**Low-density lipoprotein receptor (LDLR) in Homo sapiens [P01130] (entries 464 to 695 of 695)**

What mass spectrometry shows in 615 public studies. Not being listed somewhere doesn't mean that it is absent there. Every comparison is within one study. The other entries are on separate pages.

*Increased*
human A375 melanoma cells | CR-1-31-B (10 nM, 36 h) vs DMSO | 3.6-fold (n=4)
BRAF-inhibitor-resistant human A375R melanoma cells selected with PLX4032 vs human A375 melanoma cells | BRAF-inhibitor-resistant A375R vs parental A375, both DMSO-treated | 1.7-fold (n=4)
human A549 lung epithelial cells carrying an ISG15-promoter Renilla reporter (AIR cells) | IFN-beta deltaS13 10x vs mock | 2.4-fold (n=3)
human A673 Ewing sarcoma cells with doxycycline-inducible EWSR1-FLI1 shRNA | doxycycline-induced EWSR1-FLI1 knockdown vs untreated | 2.6-fold (n=3)
adrenal gland tissue from children | adrenocortical tumour vs normal adrenal tissue | 8.1-fold (n=32)
human ASC/TERT1 adipose-derived mesenchymal stem cells carrying an empty vector | osteogenic induction for 14 days vs growth medium (day 0), mock control cells | 1.8-fold (n=3)
primary B cells isolated from human peripheral blood and cultured | EBV infection (2 days) vs uninfected | 7.4-fold (n=3)
primary B cells isolated from human peripheral blood and cultured | EBV infection (4 days) vs uninfected | 6.9-fold (n=3)
primary B cells isolated from human peripheral blood and cultured | EBV infection (7 days) vs uninfected | 7.5-fold (n=3)
primary B cells isolated from human peripheral blood and cultured | EBV infection (14 days) vs uninfected | 8.9-fold (n=3)
primary B cells isolated from human peripheral blood and cultured | EBV infection (28 days) vs uninfected | 8.6-fold (n=3)
primary human brain microvascular endothelial cells grown in culture | 50 µM morphine (24 h) vs untreated | 1.5-fold (n=3)
human BT474 breast cancer cells | 20 µM E2 vs untreated | 2-fold (n=4)
human BxPC-3 pancreatic ductal adenocarcinoma cells | RS-35d (20 µM, 24 h) vs DMSO vehicle | 2.3-fold (n=3)
human C3A hepatocellular carcinoma cells | 3D culture vs 2D culture | 2.4-fold (n=3)
human Calu-3 lung adenocarcinoma cells | ancestral SARS-CoV-2 (3 days) vs not infected | 1.3-fold (n=3)
primary human intrahepatic cholangiocytes grown in culture | 0.3 µM Compound X (18 h) vs DMSO vehicle | 1.5-fold (n=3)
primary human intrahepatic cholangiocytes grown in culture | 1 µM Compound X (18 h) vs DMSO vehicle | 2.6-fold (n=3)
primary human intrahepatic cholangiocytes grown in culture | 3 µM Compound X (18 h) vs DMSO vehicle | 2.8-fold (n=3)
differentiated epithelial cells of human colon organoids grown in vitro vs stem cells of human colon organoids grown in vitro | differentiated cells vs stem cells | 2.5-fold (n=3)
primary human coronary artery endothelial cells cultured for 7 days | 1% O2 vs 20% O2 for 7 days | 7.4-fold (n=5)
human CRL-1620 brain cancer cells | Plasmax vs EMEM culture medium | 1.7-fold (n=3)
cultured human cells (FamC set) | Torin plus ATR inhibitor vs Torin alone | 1.5-fold (n=4)
cultured human cells (FamB set) | Torin plus ATR inhibitor vs Torin alone | 1.5-fold (n=4)
human foreskin fibroblasts (HFF) | 1 uM niclosamide vs DMSO | 2.5-fold (n=3, technical repeats)
human foreskin fibroblasts (HFF) | 10 uM niclosamide vs DMSO | 4.1-fold (n=3, technical repeats)
human Hap1 cells | chloroquine vs untreated | 8.6-fold (n=2)
human Hap1 cells | chloroquine vs untreated, both DDI2 knockout | 6.2-fold (n=2)
human HCT116 colorectal cancer cells | BRG1 knockout after 8 months vs early time point | 1.6-fold (n=2)
human HCT116 cells with auxin-inducible degron-tagged UPF1 | auxin-induced UPF1 depletion (6 h) vs DMSO | 2.2-fold (n=4)
human HCT116 cells with auxin-inducible degron-tagged UPF1 | auxin-induced UPF1 depletion (12 h) vs DMSO | 3.8-fold (n=3)
human HCT116 cells with auxin-inducible degron-tagged UPF1 | auxin-induced UPF1 depletion (15 h) vs DMSO | 3.5-fold (n=5)
human HCT116 cells with auxin-inducible degron-tagged UPF1 | auxin-induced UPF1 depletion (18 h) vs DMSO | 3.8-fold (n=5)
human HCT116 cells with auxin-inducible degron-tagged UPF1 | auxin-induced UPF1 depletion (24 h) vs DMSO | 4.3-fold (n=4)
human HEK293 cells | AOX expression in COX6B1 knockout vs COX6B1 knockout | 1.7-fold (n=3)
3D spheroids of primary human hepatocytes | two weeks vs one week in culture, untreated | 2.6-fold (n=3)
human HepG2 cells | simvastatin (25 µM, 48 h) vs vehicle control | 3.4-fold (n=3, technical repeats)
human HFFF-TERT fibroblasts | MG132 (from 2 h after infection) vs no MG132, in vaccinia virus infection at 12 h | 1.5-fold (n=3)
human HT-1080 cells | PSTK knockout vs wild type | 1.5-fold (n=5)
human HT-29 colorectal adenocarcinoma cells | 50 µM mitragynine (24 h) vs DMSO vehicle | 2.3-fold (n=5)
human Huh7 hepatoma cells | 10 mM FAC vs untreated | 2.4-fold (n=4)
human Huh7 hepatoma cells | 1 mM FAC with copper vs untreated | 1.6-fold (n=4)
human Huh7 hepatoma cells | 10 mM FAC with copper vs untreated | 2.1-fold (n=4)
proliferative early-passage human IMR90 lung fibroblasts | serum starvation (0.01% FBS, 1 day) vs complete medium | 3.6-fold (n=3)
human iPSC-derived endothelial cells vs human induced pluripotent stem cells | iPSC-derived endothelial cells (day 21) vs undifferentiated iPSCs | 8.8-fold (n=3)
human induced pluripotent stem cells differentiated into keratinocytes in culture | day 17 of differentiation vs day 0 | 1.7-fold (n=5)
human KOLF2.1J iPSCs differentiated into neurons in culture | day 7 of neuronal differentiation vs undifferentiated iPSCs | 1.5-fold (n=5)
human NGN3-inducible iPSC-derived neurons (NGN3m line) differentiated in culture | day 5 vs day 0 of doxycycline-induced NGN3 differentiation | 2.1-fold (n=3)
human Ff-I01 iPSCs differentiated into hepatocyte-like cells in 2D culture | day 13 of differentiation vs day 0 iPSCs | 2.9-fold (n=3)
human Ff-I01 iPSCs differentiated into hepatocyte-like cells in 2D culture | day 17 of differentiation vs day 0 iPSCs | 1.7-fold (n=2)
human K029A melanoma cells | pitavastatin (24 h) vs DMSO | 1.5-fold (n=3)
human K029A melanoma cells | pitavastatin (24 h) vs DMSO, in BRAF-inhibitor resistant cells | 1.6-fold (n=3)
human K029A melanoma cells | chronic BRAF-inhibitor resistant vs parental, both DMSO-treated | 2.3-fold (n=3)
chronically BRAF-inhibitor adapted human K029A melanoma cells | pitavastatin (24 h) vs DMSO, in LacZ-expressing cells | 1.4-fold (n=3)
human K562 leukemia cells | CDS2 knockout vs control sgRNA | 5.2-fold (n=4)
lysosomes isolated by Lyso-IP from human K562 CRISPRi cells (total lysosomal extract) | MYLIP knockdown vs non-targeting control | 2-fold (n=3)
lysosomes isolated by Lyso-IP from human K562 CRISPRi cells (total lysosomal extract) | ATP6V1E1 knockdown vs non-targeting control | 11-fold (n=3)
human KGN granulosa tumor cells | 50 µM forskolin (24 h) vs ethanol solvent control | 3.1-fold (n=3)
immortalized human KM155C25 skeletal muscle satellite cells | differentiation day 3 (72 h) vs proliferating myoblasts (day -1) | 1.5-fold (n=3)
immortalized human KM155C25 skeletal muscle satellite cells | differentiation day 4 (96 h) vs proliferating myoblasts (day -1) | 2-fold (n=3)
liver tissue from patients with hepatocellular carcinoma | hepatocellular carcinoma tumor vs adjacent non-tumor tissue | 1.7-fold (n=124)
human LNCaP cells grown in charcoal-stripped serum medium | 10 nM R1881 vs ethanol vehicle | 4.2-fold (n=3)
human LUHMES cells differentiated towards neurons in culture | day 15 of differentiation vs day 0, wild type | 3.7-fold (n=3)
membrane proteins from human lung adenocarcinoma cell lines | CL1-5 cell line vs CL1-0 cell line | 1.6-fold (n=3)
cytosolic fraction of human MB135 myoblasts with inducible PABPN1 Ala16 | doxycycline-induced expanded PABPN1 (Ala16) vs vehicle | 1.6-fold (n=3)
human MCF10A cells | TGF-β1 (10 days) vs untreated | 1.4-fold (n=2)
human MCF-7 breast cancer cells | FGF2 (24 h) vs control | 14-fold (n=3)
human MCF-7 breast cancer cells | FGF4 (24 h) vs control | 11-fold (n=3)
human MDA-MB-231 breast cancer cells | palbociclib (7 days) vs DMSO, in serum-containing medium | 3.3-fold (n=2)
human MDA-MB-231 breast cancer cells vs human MCF-10A breast epithelial cells | MDA-MB-231 triple-negative breast cancer cells vs non-tumorigenic MCF-10A cells | 2.3-fold (n=9)
human MDA-MB-435 cells | CPYPP (10 µM, 24 h) vs untreated | 1.8-fold (n=2)
human MDA-MB-468 breast cancer cells | CD44 siRNA knockdown vs control | 1.8-fold (n=3)
human MIA PaCa-2 pancreatic cancer cells | JPH203 plus MK-2206 vs JPH203 alone | 1.6-fold (n=3)
conditioned medium of human MIA PaCa-2 cells | MMP15 siRNA vs control siRNA | 1.6-fold (n=3)
primary human myotubes differentiated in culture from skeletal muscle myoblasts in serum-free medium | IGF1 supplementation vs none, day 3 of differentiation | 1.7-fold (n=4)
primary human myotubes differentiated in culture from skeletal muscle myoblasts in serum-free medium | day 10 vs day 1 of differentiation, without IGF1 | 2.4-fold (n=4)
primary human myotubes differentiated in culture from skeletal muscle myoblasts in serum-free medium | day 10 vs day 1 of differentiation, with IGF1 | 1.8-fold (n=4)
primary human nasal epithelial cells differentiated at air-liquid interface | SARS-CoV-2 infection (72 h) vs mock infection | 2.9-fold (n=6)
human NCI-H2030 lung cancer cells | CDS2 knockout vs control sgRNA | 2-fold (n=4)
human OCI-Ly18 diffuse large B cell lymphoma cells | EZH2 inhibitor vs DMSO | 1.6-fold (n=4)
human OMM2.5 uveal melanoma cells expressing Cas9 with a doxycycline-inducible CDS2 sgRNA | doxycycline-induced CDS2 knockout vs DMSO vehicle | 5.8-fold (n=3)
human OVCAR3 ovarian cancer cells | wheldone (1 µM, 24 h) vs DMSO | 1.7-fold (n=3)
human PANC-1 pancreatic cancer cells | PRLX-93936 (500 nM, 10 h) vs DMSO | 2.4-fold (n=3)
pancreatic cells differentiated in vitro from human embryonic stem cell line HUES8 | day 59 duct-like organoids vs day 13 pancreatic progenitors | 3.7-fold (n=3)
conditioned medium of placenta-derived mesenchymal stromal cells from human donors | IL-1β priming vs unprimed | 2.3-fold (n=3)
human RD-ES Ewing sarcoma cells with doxycycline-inducible EWSR1-FLI1 shRNA | doxycycline-induced EWSR1-FLI1 knockdown vs untreated | 2.1-fold (n=3)
human induced pluripotent stem cell-derived retinal pigment epithelium monolayers | 12 h after enzymatic dissociation vs undissociated monolayer | 2-fold (n=3)
human induced pluripotent stem cell-derived retinal pigment epithelium monolayers | 48 h after enzymatic dissociation vs undissociated monolayer | 2.4-fold (n=3)
human RPE1 cells arrested in G1 with palbociclib | palbociclib alone (enlarged) vs palbociclib plus Torin1 for 6 days | 1.3-fold (n=3)
human SH-SY5Y neuroblastoma cells | differentiated vs undifferentiated, wild type | quantified only in Diff WT (n=3)
human SH-SY5Y neuroblastoma cells | retinoic acid in 3% FBS for 6 days vs undifferentiated | 3-fold (n=3)
human SH-SY5Y neuroblastoma cells | retinoic acid then retinoic acid plus TPA in 3% FBS for 6 days vs undifferentiated | 2.4-fold (n=3)
human SH-SY5Y neuroblastoma cells | differentiation for 10 days vs undifferentiated, wild type | 2.3-fold (n=3)
human SK-HEP-1 hepatocellular carcinoma cells | 3D culture vs 2D culture | 2-fold (n=4)
human SK-MEL-2 melanoma cells | CDS2 knockout vs control sgRNA | 3.5-fold (n=4)
human SKOV3-IP1 ovarian cancer cells | 500 nM decitabine vs untreated | 2.7-fold (n=3)
patient-derived SU-DIPGXIII diffuse midline glioma cells | FB23-2 (8 µM, 24 h) vs DMSO | 1.7-fold (n=3)
human SW1222 colorectal cancer cells | hypoxia vs normoxia, both at pH 6.4 | 3.3-fold (n=3)
human SW1222 colorectal cancer cells | acidic pH 6.4 vs pH 7.4, both in hypoxia | 3.4-fold (n=3)
small extracellular vesicles from human triple-negative breast cancer cells | chloroquine vs untreated | 1.4-fold (n=3)
small extracellular vesicles from human triple-negative breast cancer cells | chloroquine vs untreated, both in MAP1LC3B knockout | 1.6-fold (n=2)
human U251 glioblastoma cells | 1 µM L41 (72 h) vs untreated | 4.3-fold (n=3)
human U251 glioblastoma cells | 10 µM L41 (72 h) vs untreated | 3.1-fold (n=3)
human U251 glioblastoma cells | 1 µM ALGERNON (72 h) vs untreated | 4.8-fold (n=3)
human U251 glioblastoma cells | 10 µM ALGERNON (72 h) vs untreated | 2.4-fold (n=3)
human umbilical vein endothelial cells (HUVEC) cultured under flow or static conditions | laminar shear stress vs static | 3.1-fold (n=4)
human umbilical vein endothelial cells (HUVEC) cultured under flow or static conditions | oscillatory shear stress vs static | 2.8-fold (n=4)
human VCaP prostate cancer cells after 2 days in hormone-deprived medium | 1 nM R1881 for 14 h vs DMSO | 3.6-fold (n=3)
human VCaP prostate cancer cells after 2 days in hormone-deprived medium | 1 nM R1881 for 28 h vs DMSO | 7.2-fold (n=3)
human VL-17A cells (HepG2 derivative overexpressing alcohol dehydrogenase and CYP2E1) | 100 mM ethanol for 48 h vs untreated | 2.3-fold (n=5)

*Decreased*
human 22Rv1 prostate cancer cells vs human RWPE-1 benign prostate epithelial cells | 22Rv1 prostate cancer cells vs benign RWPE-1 cells, both in MEM | 2.7-fold (n=3)
human A375 melanoma cells | vemurafenib (24 h) vs untreated | 2.1-fold (n=3)
human A375 melanoma cells | riboflavin-deficient vs 1 µM riboflavin medium, 96 h | 1.7-fold (n=5)
human A375 melanoma cells | riboflavin-deficient vs 1 µM riboflavin medium, 144 h | 2.6-fold (n=5)
human A549 lung carcinoma cells (lysate) | actinomycin D + nutlin-3a vs untreated | 9.3-fold (n=3)
human A549 lung carcinoma cells | PRDX6 knockdown vs control siRNA | quantified only in Control (n=3)
albumin-depleted amniotic fluid from pregnant women | about 31-33 weeks vs about 20 weeks of gestation | 1.4-fold (n=7)
extracellular vesicles isolated from human amniotic fluid | term vs second trimester gestation | 2.4-fold (n=6)
brain organoids derived from human induced pluripotent stem cells | prototypic OROV BeAn infection vs mock | 1.7-fold (n=3)
human Calu-3 cells | SARS-CoV-2 infection (24 h) vs mock | 1.6-fold (n=3)
engineered cardiac microtissues from human embryonic stem cell-derived cardiomyocytes and fibroblasts | hESC-macrophage engraftment vs no macrophages, day 3 | 2-fold (n=7)
cultured human cells (FamC set) | Torin vs DMSO | 1.7-fold (n=4)
cultured human cells (FamB set) | Torin vs DMSO | 1.5-fold (n=4)
human DU145 prostate cancer cells | GC7 vs untreated | 1.8-fold (n=3)
FACS-sorted erythroid cells from in vitro differentiation of human CD34+ hematopoietic stem and progenitor cells | polychromatophilic stage vs late basophilic stage | 2.2-fold (n=4)
human EW-3 Ewing sarcoma cells with doxycycline-inducible EWSR1-ERG shRNA | doxycycline-induced EWSR1-ERG knockdown vs untreated | 1.6-fold (n=3)
patient-derived GNS166 glioma stem cells cultured as adherent neural stem cell cultures | 5 µM FRB44 vs untreated | 1.5-fold (n=4)
patient-derived GNS166 glioma stem cells cultured as adherent neural stem cell cultures | 5 µM FRB56 vs untreated | 1.9-fold (n=4)
human HCCLM3 hepatocellular carcinoma cells | TGFB1 (10 ng/mL, 48 h) vs untreated | 1.7-fold (n=3)
human FreeStyle 293-F (HEK293) suspension cells | AAV5 triple transfection (72 h) vs mock transfection | 2-fold (n=3)
human HEK293 cells | COX6B1 knockout vs wild type | 1.9-fold (n=3)
human HEK293 cells | ATP5F1B knockout vs wild type | 2.2-fold (n=3)
human HEK293 wild-type cells | hypoxia (1% O2, 1 week) vs normoxia (21% O2) | quantified only in Normoxia (n=3)
human HEK cells with inducible His-tagged AFG3L2 | doxycycline-induced AFG3L2 E408Q vs uninduced (DMSO) | 1.7-fold (n=5)
human HEK cells with inducible His-tagged SPG7 | doxycycline-induced SPG7 E409Q vs uninduced (DMSO) | 4.4-fold (n=5)
human HEK293T cells | chronic heat stress 39 °C for 4 days vs 37 °C, Hsp90α knockout | 1.8-fold (n=3)
human HEK293T cells | chronic heat stress 39 °C for 4 days vs 37 °C, Hsp90β knockout | 2.2-fold (n=3)
human HEK293T cells | TIMMDC1 knockout vs wild type | 1.5-fold (n=3)
human HEK293T cells | MARCHF6 knockout vs non-targeting control | 1.6-fold (n=3)
3D spheroids of primary human hepatocytes | serum-free substitute vs fetal bovine serum at seeding, 3 weeks culture | 1.6-fold (n=4)
human HFFF-TERT fibroblasts | vaccinia virus 12 h vs 18 h mock | 1.5-fold (n=3)
human HL-60 clone 15 cells | sodium butyrate (0.5 mM, 5 days) vs undifferentiated | 2.3-fold (n=4)
human HL-60 clone 15 cells | sodium butyrate plus IL-5 (5 days) vs undifferentiated | 1.6-fold (n=4)
human HMC3 microglial cells | narciclasine (24 h) vs DMSO | 1.7-fold (n=3)
human HT-1080 fibrosarcoma cells | miR-940 overexpression vs control pre-miR transfection | 1.7-fold (n=4)
human HT-1080 fibrosarcoma cells | elesclomol with CuCl2 vs vehicle (DMSO) | 1.4-fold (n=3)
secretome (conditioned medium) of human Huh-7 cells | 5 uM alpha-amanitin (24 h) vs DMSO control | 1.8-fold (n=2)
proliferative early-passage human IMR90 lung fibroblasts | DMAG-17 (3 days) vs untreated | 2-fold (n=3)
proliferative early-passage human IMR90 lung fibroblasts | hydrogen peroxide (2 h, lysed 24 h later) vs untreated | 2.1-fold (n=3)
H9 human embryonic stem cells differentiating into induced neurons by NGN2 induction | day 1 vs day 0 of neuronal differentiation | 1.4-fold (n=2)
H9 human embryonic stem cells differentiating into induced neurons by NGN2 induction | day 2 vs day 0 of neuronal differentiation | 4-fold (n=2)
H9 human embryonic stem cells differentiating into induced neurons by NGN2 induction | day 4 vs day 0 of neuronal differentiation | 5.4-fold (n=2)
H9 human embryonic stem cells differentiating into induced neurons by NGN2 induction | day 6 vs day 0 of neuronal differentiation | 5-fold (n=2); this study has 3 more such comparisons
human induced pluripotent stem cells 201B7 vs human dermal fibroblasts HDF1388 in culture | iPSC 201B7 vs parental dermal fibroblasts | 2.3-fold (n=3)
human jejunal enteroids derived from adult stem cells | apical-out suspension culture vs Matrigel culture, both in differentiation medium for 6 days | 2.4-fold (n=4)
human K029A melanoma cells | pitavastatin plus GGPP vs pitavastatin alone, in BRAF-inhibitor resistant cells | 1.8-fold (n=3)
immortalized human KM155C25 skeletal muscle satellite cells | differentiation day 1 (24 h) vs proliferating myoblasts (day -1) | 1.6-fold (n=3)
human MCF7 breast cancer cells | STARD7 shRNA knockdown vs control shRNA | 1.5-fold (n=3)
human MDA-MB-231 breast cancer cells | CX-5461 (18 h) vs untreated | 1.5-fold (n=5)
human MDA-MB-231 breast cancer cells | BMH-21 (18 h) vs untreated | 2-fold (n=5)
human MDA-MB-231 breast cancer cells | FBL siRNA vs control siRNA (72 h) | 1.6-fold (n=5)
human MDA-MB-231 triple-negative breast cancer cells | TR-57 (150 nM, 48 h) vs DMSO vehicle | 1.6-fold (n=11)
human MM1.S multiple myeloma cells | dexamethasone vs solvent control | 1.8-fold (n=4)
human MM1.S multiple myeloma cells | dexamethasone plus spironolactone 10 µM vs solvent control | 2.7-fold (n=4)
human NB1 neuroblastoma cells | ALKAL2 with lorlatinib vs ALKAL2 alone, 24 h | 1.5-fold (n=2)
human high-grade serous ovarian cancer cells | MEK inhibitor (72 h) vs DMSO | quantified only in DMSO (n=3)
conditioned medium of human pancreatic stellate cells | crenolanib vs PDGFB | 2-fold (n=3)
patient-derived glioblastoma cell lines grown as neurospheres | CHI3L1 overexpression vs empty vector | 2.7-fold (n=5)
human PaTu-8902 pancreatic cancer cells | 5 uM brequinar (24 h) vs DMSO | 1.3-fold (n=3)
human PaTu-8902 pancreatic cancer cells | 5 uM brequinar (7 days) vs DMSO | 2.2-fold (n=3)
human PaTu-8988T pancreatic cancer cells | 5 uM brequinar (24 h) vs DMSO | 1.7-fold (n=3)
primary human hepatocytes in culture | interleukin-6 plus diclofenac vs interleukin-6 alone (6 h) | 1.6-fold (n=3)
human RD embryonal rhabdomyosarcoma cells | STAU1 knockdown vs control | 3.1-fold (n=3)
human ReNcell neural stem cells differentiated into neurons | day 3 vs day 0 of neuronal induction, 2D culture | 2.1-fold (n=2)
human ReNcell neural stem cells differentiated into neurons | day 8 vs day 0 of neuronal induction, 2D culture | 2.1-fold (n=2)
human ReNcell neural stem cells differentiated into neurons | day 18 vs day 0 of neuronal induction, 2D culture | 2.7-fold (n=2)
human ReNcell neural stem cells differentiated into neurons | day 3 vs day 0 of neuronal induction, 3D culture | 1.8-fold (n=2); this study has 2 more such comparisons
human RWPE-1 benign prostate epithelial cells | KSFM vs MEM culture medium in RWPE-1 cells | 1.6-fold (n=3)
human SK-N-BE2 neuroblastoma cells expressing Cas9 | MPP8 knockout vs non-targeting control | 1.5-fold (n=3)
human SUM159 breast cancer cells | MZ1-resistant vs parental | 2-fold (n=4)
PMA-differentiated human THP-1 macrophages | MVA infection (12 h) vs mock-infected (12 h) | 2.3-fold (n=2)
PMA-differentiated human THP-1 macrophages | MVA infection with cytosine arabinoside (12 h) vs mock-infected (12 h) | 2.2-fold (n=2)
PMA-differentiated human THP-1 macrophages | heat-inactivated MVA (12 h) vs mock-infected (12 h) | 1.5-fold (n=2)
human naive pluripotent stem cells differentiated in 2D culture toward trophectoderm | 2% DMSO vs N2B27 medium without DMSO | 1.7-fold
human U251 glioblastoma cells under continuous temozolomide treatment | temozolomide for 3 days vs untreated | 2-fold (n=5)
human U251 glioblastoma cells under continuous temozolomide treatment | temozolomide for 6 days vs untreated | 2.3-fold (n=5)
human U251 glioblastoma cells under continuous temozolomide treatment | temozolomide for 13 days vs untreated | 1.5-fold (n=5)

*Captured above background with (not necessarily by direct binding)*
anti-HA pull-downs from human A549 cells expressing HA-tagged viral proteins | HA-SARS-CoV-2 ORF3 pull-down vs control pull-down | quantified only in SARS2 ORF3 (n=4)
anti-HA immunoprecipitates from human ARPE19 cells with doxycycline-inducible CLN3-HA | CLN3-HA pull-down in complete medium vs control pull-down | quantified only in CLN3 basal (n=3)
anti-HA immunoprecipitates from human ARPE19 cells with doxycycline-inducible CLN3-HA | CLN3-HA pull-down under starvation vs control pull-down | quantified only in CLN3 starved (n=3)
surface-biotinylated proteins from immortalized human astrocyte cell line | biotin-labelled surface pull-down vs no-biotin control | quantified only in Astro biotin (n=3)
StcE E447D mucin pull-downs from human Capan-2 pancreatic cancer cell lysate vs human Capan-2 pancreatic cancer cell lysate | StcE E447D pull-down vs unenriched lysate | 2200-fold (n=3)
cell surface of human 293T cells | biotinylated glycoproteins vs non-biotinylated background, parental cells | 78-fold (n=4)
streptavidin pull-downs of APEX2-biotinylated proteins from human HEK293T cells | lysosomal APEX2 (LAMP1) vs cytosolic APEX2 (NES) | 3.5-fold (n=3)
StcE E447D mucin pull-downs from human K562 leukemia cell lysate vs human K562 leukemia cell lysate | StcE E447D pull-down vs unenriched lysate | 6700-fold (n=3)
anti-FLAG pull-downs from human MDA-MB-231 cells | Flag-UBL3 pull-down vs Flag-UBL3 C113/114A mutant pull-down | quantified only in Flag-UBL3 (n=3)
StcE E447D mucin pull-downs from human OVCAR-3 ovarian cancer cell lysate vs human OVCAR-3 ovarian cancer cell lysate | StcE E447D pull-down vs unenriched lysate | 3100-fold (n=3)
streptavidin pull-downs from patient-derived glioblastoma culture U3047MG | endocytosed biotinylated capture vs control capture, hypoxia | 10-fold (n=3)
streptavidin pull-downs from patient-derived glioblastoma culture U3017MG | surface-biotinylated capture vs control capture, hypoxia | 22-fold (n=3)
streptavidin pull-downs from patient-derived glioblastoma culture U3017MG | endocytosed biotinylated capture vs control capture, hypoxia | 11-fold (n=3)
StcE E447D mucin pull-downs from human SK-BR-3 breast cancer cell lysate vs human SK-BR-3 breast cancer cell lysate | StcE E447D pull-down vs unenriched lysate | 4300-fold (n=3)
surface-biotinylated proteins from human U-87 MG glioblastoma cells | biotin-labelled surface pull-down vs no-biotin control | quantified only in U87 biotin (n=3)
streptavidin pull-downs from human U87MG glioma cells | surface-biotinylated capture vs control capture, normoxia | 57-fold (n=3)
streptavidin pull-downs from human U87MG glioma cells | surface-biotinylated capture vs control capture, hypoxia | 72-fold (n=3)
streptavidin pull-downs from human U87MG glioma cells | endocytosed biotinylated capture vs control capture, normoxia | 88-fold (n=3)
streptavidin pull-downs from human U87MG glioma cells | endocytosed biotinylated capture vs control capture, hypoxia | 180-fold (n=3)
streptavidin pull-downs of biotinylated proteins from human umbilical vein endothelial cells (HUVEC) | Rab27a-APEX2 pull-down vs NES-APEX2 pull-down | 3-fold (n=3)

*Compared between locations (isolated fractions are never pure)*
Homo sapiens | embryonal carcinoma cells vs foreskin fibroblasts | quantified only in Fibroblasts (n=3)
Homo sapiens A549 cells | late vs early endosomes, infected without amphotericin B | 2.4-fold lower (n=3)
Homo sapiens | cultured fibroblasts vs cultured keratinocytes | 6.9-fold lower (n=5)
conditioned medium of human DiFi colorectal cancer cells | supermeres vs extracellular vesicle pellet, 2D culture | 5.4-fold higher (n=3)
Homo sapiens | embryonic stem cells vs foreskin fibroblasts | quantified only in Fibroblasts (n=3)
Homo sapiens | fibroblasts vs iPSCs | 2.2-fold higher (n=3)
Homo sapiens plasma membrane | HBMEC/ciB vs hCMEC/D3 plasma membrane | 2.7-fold lower (n=3)
Homo sapiens | immortalized HCMEC/D3 cells vs primary HBMVEC | 1.8-fold higher (n=3)
Homo sapiens | hepatic stellate cells vs hepatocytes | 4.9-fold higher (n=3)
Homo sapiens iPSC-derived cortical neurons | neurites vs somata, wild-type ZNF804A | 2.1-fold higher (n=5)
extracellular vesicles from conditioned medium of human Jurkat cells | 100,000 g pellet vs 10,000 g pellet | 1.9-fold higher (n=3)
extracellular vesicles from human MDA-MB-231 breast cancer cells | MoVes vs small EVs | 1.7-fold higher (n=3)
Homo sapiens | RKO cells vs iPSCs | 1.4-fold higher (n=3)
Homo sapiens | SCC-25 cells vs HSC-6 cells | 8.1-fold higher (n=3)
human SW480 colorectal cancer cells | small extracellular vesicles vs cell lysate | quantified only in SW480 sEV (n=3)
human SW620 colorectal cancer cells | small extracellular vesicles vs cell lysate | quantified only in SW620 sEV (n=3)

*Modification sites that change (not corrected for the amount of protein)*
S820 phosphorylation (P01130): human RPE-1 retinal pigment epithelial cells | DYRK1A(WT)-SFB overexpression vs parental | 2-fold higher (n=4)
S820 phosphorylation (P01130): human RPE-1 retinal pigment epithelial cells | kinase-dead DYRK1A(K188R)-SFB vs wild-type DYRK1A-SFB overexpression | 2.3-fold lower (n=4)
S854 phosphorylation (P01130): human retinal pigment epithelial cells | okadaic acid vs untreated | 1.7-fold higher (n=3)
S854 phosphorylation (P01130): human RPE-1 retinal pigment epithelial cells | DYRK1A(WT)-SFB overexpression vs parental | 2-fold higher (n=4)
S854 phosphorylation (P01130): human RPE-1 retinal pigment epithelial cells | kinase-dead DYRK1A(K188R)-SFB vs wild-type DYRK1A-SFB overexpression | 2.6-fold lower (n=4)
Y828 phosphotyrosine (P01130): washed blood platelets from healthy adult volunteers | CRP-XL (10 µg/ml, 5 min) vs resting | 3.3-fold higher (n=5)
Y828 phosphorylation (P01130): human K562 chronic myeloid leukemia cells and their imatinib-resistant derivative ImR | imatinib-resistant ImR vs parental K562, both drug-free | 2.2-fold higher (n=4)
Y828 phosphotyrosine (P01130): orthotopic xenograft tumours of human HPAF-II pancreatic cancer cells in NSG mice | ETC-159 (56 h) vs vehicle | 1.5-fold higher (n=5)
Y845 phosphotyrosine (P01130): orthotopic xenograft tumours of human HPAF-II pancreatic cancer cells in NSG mice | ETC-159 (56 h) vs vehicle | 2.3-fold higher (n=5)